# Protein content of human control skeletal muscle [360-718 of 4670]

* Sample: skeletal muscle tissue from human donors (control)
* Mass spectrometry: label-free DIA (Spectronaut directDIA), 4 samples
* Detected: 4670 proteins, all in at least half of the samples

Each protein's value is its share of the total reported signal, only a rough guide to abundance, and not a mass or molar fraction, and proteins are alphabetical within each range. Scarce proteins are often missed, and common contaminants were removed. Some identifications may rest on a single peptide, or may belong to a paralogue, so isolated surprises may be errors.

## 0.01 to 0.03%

| gene | accession |
| --- | --- |
| A1BG | P04217 |
| ACP1 | P24666 |
| ACTBL2 | Q562R1 |
| ACTR1A | P61163 |
| ADSL | P30566 |
| AHNAK | Q09666 |
| AK3 | Q9UIJ7 |
| ALDH1A1 | P00352 |
| ALDH5A1 | P51649 |
| AMBP | P02760 |
| ANK1 | P16157 |
| ANXA11 | P50995 |
| ARF3 | P61204 |
| ARHGDIA | P52565 |
| ART3 | Q13508 |
| ATP1A3 | P13637 |
| ATP1B1 | P05026 |
| ATP5F1E/ATP5F1EP2 | P56381 |
| ATP5MK | Q96IX5 |
| ATP5PD | O75947 |
| BLVRA | P53004 |
| BSG | P35613 |
| C11orf54 | Q9H0W9 |
| C4A | P0C0L4 |
| CACNA2D1 | P54289 |
| CALR | P27797 |
| CAMK2A | Q9UQM7 |
| CAMK2B | Q13554 |
| CBR1 | P16152 |
| CCT3 | P49368 |
| CCT4 | P50991 |
| CCT8 | P50990 |
| CDC42 | P60953 |
| CHCHD3 | Q9NX63 |
| CHST12 | Q9NRB3 |
| CISD1 | Q9NZ45 |
| CKB | P12277 |
| CNN1 | P51911 |
| COL15A1 | P39059 |
| COL1A2 | P08123 |
| COQ10A | Q96MF6 |
| CORO6 | Q6QEF8 |
| COX5B | P10606 |
| CRYZ | Q08257 |
| CSTB | P04080 |
| DDAH1 | O94760 |
| DENND3 | A2RUS2 |
| DMD | P11532 |
| DPYSL3 | Q14195 |
| DUSP3 | P51452 |
| DYSF | O75923 |
| EHD2 | Q9NZN4 |
| EIF4A1 | P60842 |
| EIF4A2 | Q14240 |
| EIF4H | Q15056 |
| EPHX1 | P07099 |
| ESD | P10768 |
| ETFDH | Q16134 |
| FABP4 | P15090 |
| FAM83G | A6ND36 |
| FAU | P62861 |
| FBLN5 | Q9UBX5 |
| FER | P16591 |
| FGA | P02671 |
| FKBP1A | P62942 |
| FOLH1 | Q04609 |
| GATD3 | P0DPI2 |
| GC | P02774 |
| GET3 | O43681 |
| GPX1 | P07203 |
| H2AZ1/H2AZ2 | P0C0S5 |
| HAS1 | Q92839 |
| HIBADH | P31937 |
| HIBCH | Q6NVY1 |
| HK1 | P19367 |
| HNRNPC | P07910 |
| HNRNPK | P61978 |
| HSP90B1 | P14625 |
| HSPA5 | P11021 |
| HSPB6 | O14558 |
| HSPD1 | P10809 |
| HSPG2 | P98160 |
| HYKK | A2RU49 |
| IDH3A | P50213 |
| IGHG4 | P01861 |
| IGHV1-69 | P01742 |
| IGHV2-70D | A0A0C4DH43 |
| IGHV3-30/IGHV3-30-5 | P01768 |
| IGLV1-47 | P01700 |
| IMMT | Q16891 |
| IMPA1 | P29218 |
| IMPA2 | O14732 |
| ITGA11 | Q9UKX5 |
| JPH1 | Q9HDC5 |
| KPNA3 | O00505 |
| KPNB1 | Q14974 |
| LAMA2 | P24043 |
| LMNB2 | Q03252 |
| LRPPRC | P42704 |
| LRRC47 | Q8N1G4 |
| MAOB | P27338 |
| MAP2K6 | P52564 |
| MAP4 | P27816 |
| ME1 | P48163 |
| MGST3 | O14880 |
| MIF | P14174 |
| MT-ND1 | P03886 |
| MTHFD1 | P11586 |
| MUSTN1 | Q8IVN3 |
| MYH9 | P35579 |
| MYL12B/MYL12A | O14950 |
| MYL4 | P12829 |
| NDUFA10 | O95299 |
| NDUFA11 | Q86Y39 |
| NDUFA2 | O43678 |
| NDUFA7 | O95182 |
| NDUFB3 | O43676 |
| NDUFB4 | O95168 |
| NDUFB6 | O95139 |
| NDUFB9 | Q9Y6M9 |
| NDUFS4 | O43181 |
| NDUFS7 | O75251 |
| NDUFV2 | P19404 |
| NID1 | P14543 |
| NT5C3A | Q9H0P0 |
| OGDH | Q02218 |
| PACSIN3 | Q9UKS6 |
| PBXIP1 | Q96AQ6 |
| PCBD1 | P61457 |
| PCBD2 | Q9H0N5 |
| PCBP2 | Q15366 |
| PCMT1 | P22061 |
| PCYOX1 | Q9UHG3 |
| PDAP1 | Q13442 |
| PDIA3 | P30101 |
| PFN2 | P35080 |
| PGM5 | Q15124 |
| PHKA1 | P46020 |
| PHKB | Q93100 |
| PLCD4 | Q9BRC7 |
| PPP2R1A | P30153 |
| PRKACB | P22694 |
| PRPS2 | P11908 |
| PSMA1 | P25786 |
| PSMA4 | P25789 |
| PSMB3 | P49720 |
| PSMB7 | Q99436 |
| PURA | Q00577 |
| RAB11B | Q15907 |
| RAB5B | P61020 |
| RAB7A | P51149 |
| RACK1 | P63244 |
| RB1CC1 | Q8TDY2 |
| RBM33 | Q96EV2 |
| RHCE | P18577 |
| RHOA | P61586 |
| RPL12 | P30050 |
| RPL13 | P26373 |
| RPL6 | Q02878 |
| RPLP0 | P05388 |
| RPN1 | P04843 |
| RPS10 | P46783 |
| RPS16 | P62249 |
| RPS25 | P62851 |
| RPS28 | P62857 |
| RPS3 | P23396 |
| RPS6 | P62753 |
| RPS7 | P62081 |
| RPS9 | P46781 |
| RTN2 | O75298 |
| RYR2 | Q92736 |
| SAR1B | Q9Y6B6 |
| SBDS | Q9Y3A5 |
| SCCPDH | Q8NBX0 |
| SERPINA3 | P01011 |
| SERPINB1 | P30740 |
| SERPING1 | P05155 |
| SPATA7 | Q9P0W8 |
| STBD1 | O95210 |
| SUB1 | P53999 |
| SUCLG1 | P53597 |
| SYNJ1 | O43426 |
| SYNPO | Q8N3V7 |
| SYPL1 | Q16563 |
| TALDO1 | P37837 |
| TRIP10 | Q15642 |
| TUBA3C/TUBA3D | P0DPH7 |
| TUBA8 | Q9NY65 |
| TUBB2A | Q13885 |
| TUFM | P49411 |
| UBE2D1 | P51668 |
| UBE2L3 | P68036 |
| UBE2M | P61081 |
| UQCRH | P07919 |
| VAPA | Q9P0L0 |
| VAPB | O95292 |
| VCP | P55072 |
| WARS1 | P23381 |
| YBX3 | P16989 |
| YWHAZ | P63104 |

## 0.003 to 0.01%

| gene | protein id |
| --- | --- |
| AAMDC | Q9H7C9 |
| ACTA1 | P68133 |
| ADH1B | P00325 |
| ADH1C | P00326 |
| ADH5 | P11766 |
| AFG3L2 | Q9Y4W6 |
| ALDH1L1 | O75891 |
| ANG | P03950 |
| APCS | P02743 |
| APOD | P05090 |
| APOH | P02749 |
| APOOL | Q6UXV4 |
| APRT | P07741 |
| AZGP1 | P25311 |
| BGN | P21810 |
| BZW2 | Q9Y6E2 |
| C4BPA | P04003 |
| CACNB1 | Q02641 |
| CAMK2G | Q13555 |
| CANX | P27824 |
| CBR3 | O75828 |
| CCT5 | P48643 |
| CCT6A | P40227 |
| CFH | P08603 |
| CHGB | P05060 |
| CLTC | Q00610 |
| COL3A1 | P02461 |
| COMT | P21964 |
| COX6B1 | P14854 |
| CPNE5 | Q9HCH3 |
| CRAT | P43155 |
| CTSG | P08311 |
| DBI | P07108 |
| DDB1 | Q16531 |
| DDOST | P39656 |
| DDX3X | O00571 |
| DHRS7 | Q9Y394 |
| DNAJB4 | Q9UDY4 |
| DNM1 | Q05193 |
| DSTN | P60981 |
| DYNLL2 | Q96FJ2 |
| ECHS1 | P30084 |
| ECI1 | P42126 |
| ECI2 | O75521 |
| EIF3A | Q14152 |
| EIF5 | P55010 |
| ENDOD1 | O94919 |
| EPB42 | P16452 |
| ERLIN2 | O94905 |
| FLNA | P21333 |
| FN1 | P02751 |
| FUNDC2 | Q9BWH2 |
| GAN | Q9H2C0 |
| GDI1 | P31150 |
| GLOD4 | Q9HC38 |
| GNAS | P63092 |
| GNB2 | P62879 |
| GPX3 | P22352 |
| GSR | P00390 |
| GSTZ1 | O43708 |
| HEBP2 | Q9Y5Z4 |
| HNRNPD | Q14103 |
| HRC | P23327 |
| HRG | P04196 |
| HSPB8 | Q9UJY1 |
| IGHV3-73 | A0A0B4J1V6 |
| IGLV3-9 | A0A075B6K5 |
| ITIH1 | P19827 |
| ITIH4 | Q14624 |
| LAMB1 | P07942 |
| LTA4H | P09960 |
| LTV1 | Q96GA3 |
| MAOA | P21397 |
| MAPK12 | P53778 |
| MCTS1 | Q9ULC4 |
| MDN1 | Q9NU22 |
| MT-ND2 | P03891 |
| MTCH2 | Q9Y6C9 |
| NAXE | Q8NCW5 |
| NCL | P19338 |
| NDUFA8 | P51970 |
| NDUFC2 | O95298 |
| NID2 | Q14112 |
| NIPSNAP3B | Q9BS92 |
| NLRP13 | Q86W25 |
| NQO2 | P16083 |
| NSFL1C | Q9UNZ2 |
| PABPC4 | Q13310 |
| PAFAH1B1 | P43034 |
| PAK1IP1 | Q9NWT1 |
| PCYOX1L | Q8NBM8 |
| PDGFC | Q9NRA1 |
| PDHX | O00330 |
| PF4 | P02776 |
| PGD | P52209 |
| PGP | A6NDG6 |
| PHPT1 | Q9NRX4 |
| PNP | P00491 |
| PPIAL4E/PPIAL4D/PPIAL4F/… | A0A075B759 |
| PPP1CA | P62136 |
| PPP1CB | P62140 |
| PRKACA | P17612 |
| PSMA3 | P25788 |
| PSMA5 | P28066 |
| PSMB4 | P28070 |
| PSMC1 | P62191 |
| PSMC2 | P35998 |
| PSMC6 | P62333 |
| PSMD11 | O00231 |
| PTGES3 | Q15185 |
| PTGR2 | Q8N8N7 |
| PTPA | Q15257 |
| RAB1B | Q9H0U4 |
| RAB2A | P61019 |
| RAD23A | P54725 |
| RAP1B | P61224 |
| RBP4 | P02753 |
| REEP5 | Q00765 |
| RFX5 | P48382 |
| RIDA | P52758 |
| RPL13A | P40429 |
| RPL18 | Q07020 |
| RPL26 | P61254 |
| RPL27 | P61353 |
| RPL30 | P62888 |
| RPL31 | P62899 |
| RPL4 | P36578 |
| RPL7 | P18124 |
| RPL7A | P62424 |
| RPS13 | P62277 |
| RPS15A | P62244 |
| RPS2 | P15880 |
| RPS20 | P60866 |
| RPS4X | P62701 |
| RPS5 | P46782 |
| RPS8 | P62241 |
| RSU1 | Q15404 |
| S100A1 | P23297 |
| SELENOW | P63302 |
| SERPINF1 | P36955 |
| SGCD | Q92629 |
| SNX3 | O60493 |
| SPTA1 | P02549 |
| SRSF1 | Q07955 |
| SRSF3 | P84103 |
| SYNCRIP | O60506 |
| TCP1 | P17987 |
| TECR | Q9NZ01 |
| TGFBI | Q15582 |
| TGM2 | P21980 |
| TINAGL1 | Q9GZM7 |
| TMEM11 | P17152 |
| TMEM205 | Q6UW68 |
| TRAP1 | Q12931 |
| TST | Q16762 |
| TUBB6 | Q9BUF5 |
| TXN | P10599 |
| TXNL1 | O43396 |
| UBE2D2 | P62837 |